**Cell-surface glycoproteins captured from human HEK293T cells with normal TECPR2 (rows 1–265 of 531)**

Glycoproteins of parental HEK293T cells were metabolically tagged with a clickable sugar analogue, and those exposed on the plasma membrane were biotinylated by click chemistry on intact cells and captured. The capture is compared with the same procedure on unlabelled cells. TECPR2 is a regulator of ER export and autophagy whose loss causes a hereditary sensory and autonomic neuropathy.

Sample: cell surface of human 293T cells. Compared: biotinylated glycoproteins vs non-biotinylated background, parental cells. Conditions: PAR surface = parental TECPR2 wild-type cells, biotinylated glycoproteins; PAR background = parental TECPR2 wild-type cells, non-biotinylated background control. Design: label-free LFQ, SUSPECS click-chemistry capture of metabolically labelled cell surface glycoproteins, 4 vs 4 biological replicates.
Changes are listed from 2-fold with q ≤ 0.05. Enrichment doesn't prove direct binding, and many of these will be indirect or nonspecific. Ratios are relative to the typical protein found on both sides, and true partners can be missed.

Of 2785 proteins compared, 531 were enriched.

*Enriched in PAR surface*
Symbol	Description	Fold	Same direction in	q
CD276	CD276 antigen	6400x	4/4	4e-07
SLC29A1	Equilibrative nucleoside transporter 1	2700x	4/4	4e-07
PTGFRN	Prostaglandin F2 receptor negative regulator	2700x	4/4	2e-08
SUSD5	Sushi domain-containing protein 5	1700x	4/4	1e-05
PTPRA	Receptor-type tyrosine-protein phosphatase alpha	1600x	4/4	2e-06
PVR	Poliovirus receptor	1500x	4/4	2e-07
SLC39A10	Zinc transporter ZIP10	1500x	4/4	5e-08
CADM1	Cell adhesion molecule 1	1200x	4/4	2e-07
CD46	Membrane cofactor protein	1200x	4/4	7e-07
SLC4A7	Sodium bicarbonate cotransporter 3	1200x	4/4	7e-06
ALCAM	CD166 antigen	1200x	4/4	5e-08
CDH2	Cadherin-2	1100x	4/4	3e-08
DAG1	Dystroglycan 1	1100x	4/4	6e-08
BSG	Basigin	1000x	4/4	3e-05
SLC5A6	Sodium-dependent multivitamin transporter	990x	4/4	1e-07
ITGB1	Integrin beta-1	980x	4/4	5e-06
IGSF8	Immunoglobulin superfamily member 8	960x	4/4	2e-08
PIEZO1	Piezo-type mechanosensitive ion channel component 1	880x	4/4	5e-08
ITGA5	Integrin alpha-5	880x	4/4	1e-06
CADM4	Cell adhesion molecule 4	820x	4/4	1e-06
SDK2	Protein sidekick-2	810x	4/4	5e-08
SLC38A2	Sodium-coupled neutral amino acid symporter 2	790x	4/4	1e-07
ENPP1	Ectonucleotide pyrophosphatase/phosphodiesterase family member 1	760x	4/4	0.0001
SLC1A3	Excitatory amino acid transporter 1	740x	4/4	6e-05
IGF1R	Insulin-like growth factor 1 receptor	740x	4/4	2e-08
ATP1B1	Sodium/potassium-transporting ATPase subunit beta-1	720x	4/4	5e-08
NRP1	Neuropilin-1	710x	4/4	2e-06
PLXNB2	Plexin-B2	680x	4/4	6e-09
DCBLD2	Discoidin, CUB and LCCL domain-containing protein 2	680x	4/4	1e-07
CNNM3	Metal transporter CNNM3	670x	4/4	5e-08
PTPRG	Receptor-type tyrosine-protein phosphatase gamma	650x	4/4	3e-08
ROBO1	Roundabout homolog 1	620x	4/4	9e-08
ITGA3	Integrin alpha-3	620x	4/4	2e-06
PCDH7	Protocadherin-7	610x	4/4	2e-07
ADGRL2	Adhesion G protein-coupled receptor L2	590x	4/4	5e-08
SLC12A2	Solute carrier family 12 member 2	590x	4/4	3e-08
TENM3	Teneurin-3	560x	4/4	3e-08
SLC12A7	Solute carrier family 12 member 7	550x	4/4	3e-08
NCSTN	Nicastrin	550x	4/4	9e-07
PTPRZ1	Receptor-type tyrosine-protein phosphatase zeta	520x	4/4	2e-07
ITGA8	Integrin alpha-8	510x	4/4	7e-07
CD99	CD99 antigen	510x	4/4	3e-06
SLC7A1	High affinity cationic amino acid transporter 1	510x	4/4	2e-06
SLC26A2	Sulfate transporter	480x	4/4	7e-07
NPTN	Neuroplastin	470x	4/4	2e-06
LRP1	Prolow-density lipoprotein receptor-related protein 1	470x	4/4	1e-07
MMP15	Matrix metalloproteinase-15	460x	4/4	5e-08
DSG2	Desmoglein-2	440x	4/4	2e-07
MPZL1	Myelin protein zero-like protein 1	430x	4/4	8e-06
INSR	Insulin receptor	430x	4/4	8e-08
CNNM4	Metal transporter CNNM4	430x	4/4	8e-07
ADGRE5	Adhesion G protein-coupled receptor E5	430x	4/4	2e-07
LRRC8C	Volume-regulated anion channel subunit LRRC8C	420x	4/4	3e-08
NECTIN2	Nectin-2	410x	4/4	4e-06
ITGA1	Integrin alpha-1	390x	4/4	6e-08
EPCAM	Epithelial cell adhesion molecule	370x	4/4	2e-05
NCAM1	Neural cell adhesion molecule 1	370x	4/4	2e-07
ITGA2	Integrin alpha-2	360x	4/4	2e-08
SLC30A1	Proton-coupled zinc antiporter SLC30A1	350x	4/4	7e-07
TPBG	Trophoblast glycoprotein	340x	4/4	2e-06
SEMA4D	Semaphorin-4D	330x	4/4	1e-07
TMEM132E	Transmembrane protein 132E	330x	4/4	4e-07
MET	Hepatocyte growth factor receptor	330x	4/4	8e-08
SLC4A4	Electrogenic sodium bicarbonate cotransporter 1	300x	4/4	7e-07
JAM3	Junctional adhesion molecule C	290x	4/4	1e-05
ITGB5	Integrin beta-5	290x	4/4	2e-07
SLC22A23	Solute carrier family 22 member 23	280x	4/4	7e-07
LRRC8A	Volume-regulated anion channel subunit LRRC8A	280x	4/4	2e-08
PLXNA1	Plexin-A1	270x	4/4	2e-08
ITGA4	Integrin alpha-4	270x	4/4	2e-07
CXADR	Coxsackievirus and adenovirus receptor	270x	4/4	6e-06
ITGAV	Integrin alpha-V	260x	4/4	8e-08
CD109	CD109 antigen	260x	4/4	2e-07
TFRC	Transferrin receptor protein 1	250x	4/4	1e-07
SDK1	Protein sidekick-1	250x	4/4	2e-07
SLC4A2	Anion exchange protein 2	240x	4/4	3e-05
SLC3A2	Amino acid transporter heavy chain SLC3A2	240x	4/4	5e-08
FAT3	Protocadherin Fat 3	230x	4/4	5e-08
PTK7	Inactive tyrosine-protein kinase 7	230x	4/4	1e-07
LRRC8E	Volume-regulated anion channel subunit LRRC8E	230x	4/4	9e-06
CNTN1	Contactin-1	230x	4/4	3e-07
NOTCH2	Neurogenic locus notch homolog protein 2	230x	4/4	4e-07
FAM171A2	Protein FAM171A2	230x	4/4	7e-07
LRRC4B	Leucine-rich repeat-containing protein 4B	230x	4/4	3e-07
MCAM	Cell surface glycoprotein MUC18	220x	4/4	2e-06
IGF2R	Cation-independent mannose-6-phosphate receptor	220x	4/4	5e-08
LRRC8D	Volume-regulated anion channel subunit LRRC8D	220x	4/4	2e-06
NRCAM	Neuronal cell adhesion molecule	210x	4/4	1e-07
ABCB1	ATP-dependent translocase ABCB1	200x	4/4	5e-08
CELSR2	Cadherin EGF LAG seven-pass G-type receptor 2	200x	4/4	6e-07
PTPRU	Receptor-type tyrosine-protein phosphatase U	200x	4/4	2e-07
SLC7A2	Cationic amino acid transporter 2	200x	4/4	3e-06
SCARB1	Scavenger receptor class B member 1	200x	4/4	2e-05
NOTCH1	Neurogenic locus notch homolog protein 1	190x	4/4	3e-07
ADGRL3	Adhesion G protein-coupled receptor L3	180x	4/4	1e-07
EPHB2	Ephrin type-B receptor 2	180x	4/4	3e-05
EPHB4	Ephrin type-B receptor 4	180x	4/4	7e-07
SLC39A14	Metal cation symporter ZIP14	170x	4/4	9e-07
PODXL2	Podocalyxin-like protein 2	170x	4/4	2e-07
TMEM63B	Mechanosensitive cation channel TMEM63B	170x	4/4	9e-07
PTPRJ	Receptor-type tyrosine-protein phosphatase eta	160x	4/4	8e-06
ECE1	Endothelin-converting enzyme 1	160x	4/4	7e-06
FREM2	FRAS1-related extracellular matrix protein 2	160x	4/4	3e-08
ATP11C	Phospholipid-transporting ATPase IG	160x	4/4	5e-08
ATRN	Attractin	150x	4/4	1e-06
MERTK	Tyrosine-protein kinase Mer	150x	4/4	3e-07
SLC7A11	Cystine/glutamate transporter	150x	4/4	6e-06
PANX1	Pannexin-1	150x	4/4	9e-05
IGSF3	Immunoglobulin superfamily member 3	140x	4/4	4e-06
SLC7A5	Large neutral amino acids transporter small subunit 1	140x	4/4	3e-07
MGRN1	E3 ubiquitin-protein ligase MGRN1	140x	4/4	2e-07
ITGB6	Integrin beta-6	140x	4/4	1e-06
DCBLD1	Discoidin, CUB and LCCL domain-containing protein 1	140x	4/4	9e-07
ANO6	Anoctamin-6	130x	4/4	6e-07
SLC38A1	Sodium-coupled neutral amino acid symporter 1	130x	4/4	3e-06
ABCC4	ATP-binding cassette sub-family C member 4	130x	4/4	1e-05
PCDH17	Protocadherin-17	130x	4/4	3e-07
ATP1B3	Sodium/potassium-transporting ATPase subunit beta-3	130x	4/4	1e-05
ADAM15	Disintegrin and metalloproteinase domain-containing protein 15	130x	4/4	3e-06
ERBB4	Receptor tyrosine-protein kinase erbB-4	130x	4/4	4e-08
JAG1	Protein jagged-1	120x	4/4	0.0007
GRID1	Glutamate receptor ionotropic, delta-1	120x	4/4	0.001
EGFR	Epidermal growth factor receptor	120x	4/4	5e-08
CHL1	Neural cell adhesion molecule L1-like protein	120x	4/4	0.0003
MFAP3	Microfibril-associated glycoprotein 3	120x	4/4	4e-07
NLGN2	Neuroligin-2	120x	4/4	1e-05
EMB	Embigin	120x	4/4	3e-05
LRFN3	Leucine-rich repeat and fibronectin type-III domain-containing protein 3	120x	4/4	1e-06
FLVCR1	Choline/ethanolamine transporter FLVCR1	120x	4/4	9e-07
ERBB2	Receptor tyrosine-protein kinase erbB-2	120x	4/4	1e-05
PLXNB1	Plexin-B1	120x	4/4	1e-05
CNNM2	Metal transporter CNNM2	120x	4/4	2e-06
CHP1	Calcineurin B homologous protein 1	110x	4/4	2e-05
FLRT2	Leucine-rich repeat transmembrane protein FLRT2	110x	4/4	7e-07
F11R	Junctional adhesion molecule A	110x	4/4	7e-06
PCDH9	Protocadherin-9	110x	4/4	6e-06
CEMIP2	Cell surface hyaluronidase CEMIP2	110x	4/4	5e-07
PLXNA2	Plexin-A2	110x	4/4	7e-07
NRP2	Neuropilin-2	110x	4/4	8e-06
PTPRF	Receptor-type tyrosine-protein phosphatase F	110x	4/4	2e-07
SLC6A15	Sodium-dependent neutral amino acid transporter B(0)AT2	100x	4/4	1e-05
IL18R1	Interleukin-18 receptor 1	100x	4/4	2e-06
SLC12A4	Solute carrier family 12 member 4	99x	4/4	0.0001
ADAM10	Disintegrin and metalloproteinase domain-containing protein 10	98x	4/4	2e-07
ATP7A	Copper-transporting ATPase 1	96x	4/4	8e-07
ADCY6	Adenylate cyclase type 6	95x	4/4	1e-05
BCAM	Basal cell adhesion molecule	95x	4/4	3e-07
FAM234A	Protein FAM234A	94x	4/4	0.0002
SLITRK5	SLIT and NTRK-like protein 5	92x	4/4	1e-05
SLC5A3	Sodium/myo-inositol cotransporter	91x	4/4	0.0002
PCDHGC3	Protocadherin gamma-C3	90x	4/4	1e-05
FGFR1	Fibroblast growth factor receptor 1	89x	4/4	4e-06
CD59	CD59 glycoprotein	88x	4/4	6e-06
ADCY9	Adenylate cyclase type 9	88x	4/4	5e-07
LAMB1	Laminin subunit beta-1	88x	4/4	9e-07
ROBO2	Roundabout homolog 2	87x	4/4	2e-06
CD151	CD151 antigen	85x	4/4	9e-07
CD44	CD44 antigen	84x	4/4	4e-06
NRXN3	Neurexin-3-beta	83x	4/4	1e-05
FAM171A1	Protein FAM171A1	82x	4/4	0.0001
LRFN1	Leucine-rich repeat and fibronectin type III domain-containing protein 1	82x	4/4	4e-07
MOXD1	DBH-like monooxygenase protein 1	81x	4/4	1e-05
SORT1	Sortilin	81x	4/4	6e-06
ATP13A3	Polyamine-transporting ATPase 13A3	80x	4/4	1e-06
CELSR1	Cadherin EGF LAG seven-pass G-type receptor 1	80x	4/4	1e-05
TYRO3	Tyrosine-protein kinase receptor TYRO3	79x	4/4	3e-05
LDLR	Low-density lipoprotein receptor	78x	4/4	0.0007
NEO1	Neogenin	78x	4/4	1e-05
SLC12A6	Solute carrier family 12 member 6	77x	4/4	7e-06
DDR1	Epithelial discoidin domain-containing receptor 1	77x	4/4	0.001
SLC1A5	Neutral amino acid transporter B(0)	77x	4/4	3e-08
NCR3LG1	Natural cytotoxicity triggering receptor 3 ligand 1	76x	4/4	3e-06
ROR1	Inactive tyrosine-protein kinase transmembrane receptor ROR1	75x	4/4	3e-06
PLXND1	Plexin-D1	75x	4/4	1e-06
PTPRK	Receptor-type tyrosine-protein phosphatase kappa	75x	4/4	4e-05
PLXNA3	Plexin-A3	74x	4/4	0.001
SLC20A1	Sodium-dependent phosphate transporter 1	74x	4/4	3e-06
SORL1	Sortilin-related receptor	74x	4/4	8e-06
IL6ST	Interleukin-6 receptor subunit beta	73x	4/4	6e-07
ITGA7	Integrin alpha-7	73x	4/4	5e-05
ADCY3	Adenylate cyclase type 3	70x	4/4	2e-06
PRNP	Major prion protein	70x	4/4	0.0001
SLC44A2	Choline transporter-like protein 2	69x	4/4	0.0003
SIRPA/SIRPB1	Tyrosine-protein phosphatase non-receptor type substrate 1	69x	4/4	3e-07
LNPEP	Leucyl-cystinyl aminopeptidase	69x	4/4	9e-07
SLIT2	Slit homolog 2 protein	69x	4/4	1e-06
ADAM17	Disintegrin and metalloproteinase domain-containing protein 17	68x	4/4	8e-06
FASTKD5	FAST kinase domain-containing protein 5, mitochondrial	67x	4/4	0.01
STEAP3	Metalloreductase STEAP3	67x	4/4	3e-05
KIRREL1	Kin of IRRE-like protein 1	65x	4/4	2e-06
EFNB3	Ephrin-B3	65x	4/4	4e-07
TMEM30A	Cell cycle control protein 50A	64x	4/4	5e-06
CNNM1	Metal transporter CNNM1	64x	4/4	0.0005
CD99L2	CD99 antigen-like protein 2	64x	4/4	7e-06
MICB	MHC class I polypeptide-related sequence B	63x	4/4	1e-06
NECTIN3	Nectin-3	63x	4/4	3e-06
EPHA7	Ephrin type-A receptor 7	62x	4/4	6e-07
DSC2	Desmocollin-2	62x	4/4	3e-05
EPHA2	Ephrin type-A receptor 2	60x	4/4	6e-07
SLC1A4	Neutral amino acid transporter A	59x	4/4	3e-06
SLC6A9	Sodium- and chloride-dependent glycine transporter 1	59x	4/4	9e-05
LRP6	Low-density lipoprotein receptor-related protein 6	58x	4/4	2e-06
CD55	Complement decay-accelerating factor	57x	4/4	0.01
LAMC1	Laminin subunit gamma-1	57x	4/4	1e-06
SLC6A6	Sodium- and chloride-dependent taurine transporter	55x	4/4	2e-05
SLC31A1	High affinity copper uptake protein 1	55x	4/4	0.0003
GGT1/GGT3P/GGT2P	Glutathione hydrolase 1 proenzyme	55x	4/4	7e-06
CD47	Leukocyte surface antigen CD47	55x	4/4	9e-05
SLC23A2	Solute carrier family 23 member 2	54x	4/4	4e-06
EPHA4	Ephrin type-A receptor 4	54x	4/4	5e-05
EFNB2	Ephrin-B2	53x	4/4	1e-07
VASN	Vasorin	53x	4/4	6e-06
SLC26A6	Solute carrier family 26 member 6	53x	4/4	1e-05
ABCC1	Multidrug resistance-associated protein 1	53x	4/4	1e-05
CPD	Carboxypeptidase D	52x	4/4	7e-07
ABCC5	ATP-binding cassette sub-family C member 5	51x	4/4	4e-06
SLC2A1	Solute carrier family 2, facilitated glucose transporter member 1	51x	4/4	2e-05

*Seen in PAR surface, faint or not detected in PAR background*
Gene	Description	Replicates detected
MFAP3L	Microfibrillar-associated protein 3-like	4/4
TSPAN15	Tetraspanin-15	4/4
RELL1	RELT-like protein 1	4/4
IL10RB	Interleukin-10 receptor subunit beta	4/4
SLC44A1	Choline transporter-like protein 1	4/4
SHISA8	Protein shisa-8	4/4
CSPG5	Chondroitin sulfate proteoglycan 5	4/4
SLC2A12	Solute carrier family 2, facilitated glucose transporter member 12	4/4
SLC29A2	Equilibrative nucleoside transporter 2	4/4
TSPAN9	Tetraspanin-9	4/4
CDH4	Cadherin-4	4/4
CNTFR	Ciliary neurotrophic factor receptor subunit alpha	4/4
TRPM7	Transient receptor potential cation channel subfamily M member 7	4/4
SMAGP	Small cell adhesion glycoprotein	4/4
NGFR	Tumor necrosis factor receptor superfamily member 16	4/4
PDGFD	Platelet-derived growth factor D	4/4
SLC4A8	Electroneutral sodium bicarbonate exchanger 1	4/4
TCTN2	Tectonic-2	4/4
ADAM11	Disintegrin and metalloproteinase domain-containing protein 11	4/4
GALNT1	Polypeptide N-acetylgalactosaminyltransferase 1	4/4
LRP8	Low-density lipoprotein receptor-related protein 8	4/4
CABLES1	CDK5 and ABL1 enzyme substrate 1	4/4
S1PR2	Sphingosine 1-phosphate receptor 2	4/4
LIFR	Leukemia inhibitory factor receptor	4/4
TCTN1	Tectonic-1	4/4
AMIGO1	Amphoterin-induced protein 1	4/4
CLDN12	Claudin-12	4/4
PCDH1	Protocadherin-1	4/4
LPAR2	Lysophosphatidic acid receptor 2	4/4
GFRA1	GDNF family receptor alpha-1	4/4
FBXW11	F-box/WD repeat-containing protein 11	4/4
LRIG3	Leucine-rich repeats and immunoglobulin-like domains protein 3	4/4
F2R	Proteinase-activated receptor 1	4/4
PLAUR	Urokinase plasminogen activator surface receptor	4/4
AGPAT4	1-acyl-sn-glycerol-3-phosphate acyltransferase delta	4/4
GPR161	G-protein coupled receptor 161	4/4
ABCA7	Phospholipid-transporting ATPase ABCA7	4/4
SLC11A2	Natural resistance-associated macrophage protein 2	4/4
SEMA3C	Semaphorin-3C	4/4
TCTN3	Tectonic-3	4/4
PHKB	Phosphorylase b kinase regulatory subunit beta	4/4
SEMA4G	Semaphorin-4G	4/4
PIANP	PILR alpha-associated neural protein	4/4
TM2D2	TM2 domain-containing protein 2	4/4
EFCAB14	EF-hand calcium-binding domain-containing protein 14	4/4
GHR	Growth hormone receptor	4/4
TMEM248	Transmembrane protein 248	4/4
RNF130	E3 ubiquitin-protein ligase RNF130	4/4

The enriched proteins are mostly plasma-membrane glycoproteins: adhesion molecules (CADM1, N-cadherin, ALCAM, integrins beta-1 and alpha-5), solute carriers such as the nucleoside transporter ENT1 and the bicarbonate cotransporter SLC4A7, and receptors such as IGF1R and neuropilin-1. The folds reflect enrichment over unlabelled background and not surface abundance.